## CELE_F32A11.1 – Mitochondrial import inner membrane translocase subunit Tim21 in Caenorhabditis elegans [O62198]

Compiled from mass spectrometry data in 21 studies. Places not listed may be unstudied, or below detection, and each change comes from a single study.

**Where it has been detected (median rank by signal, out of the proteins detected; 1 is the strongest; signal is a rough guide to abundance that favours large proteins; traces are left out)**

  whole animal; #770 of 5500 (2 studies, 560 to 990)
  whole organism; #880 of 4100 (6 studies, 680 to 1100)
  whole body; #1100 of 5100 (4 studies, 610 to 1600)
  intestine; #780 of 2100 (1 study)
  dauer larva; #1000 of 3100 (1 study)
  gonad; #950 of 2500 (1 study)
  larva; #1100 of 3300 (1 study)
  adult worm; #900 of 2100 (1 study)
  young adult; #1500 of 5200 (2 studies, 270 to 2700)
  L4 larva; #980 of 1700 (1 study)

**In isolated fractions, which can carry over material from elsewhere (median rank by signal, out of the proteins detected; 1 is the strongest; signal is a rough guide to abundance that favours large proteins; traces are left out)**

  whole animal, polysomes; #280 of 2900 (1 study)
  whole animal, insoluble fraction; #580 of 3900 (1 study)
  whole-animal lysate, insoluble fraction; #660 of 2700 (1 study)

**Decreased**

  added Hsp17 vs no added chaperone, in soluble fraction of lysate from non-synchronized hsp-17 deletion Caenorhabditis elegans heated at 37 °C: 2x (n=4)
  added Sip1 vs no added chaperone, in soluble fraction of lysate from non-synchronized hsp-17 deletion Caenorhabditis elegans heated at 37 °C: 2.7x (n=4)

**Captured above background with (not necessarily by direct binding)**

  TurboID::NPP-14 pull-down vs TurboID::PIE-1 3'UTR control, in TurboID proximity-labelling pull-downs from adult Caenorhabditis elegans: 2.1x (n=3)

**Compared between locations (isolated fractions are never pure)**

  gonad vs intestine, tissue pooled from five worms, in Caenorhabditis elegans: 2.5x lower (n=4)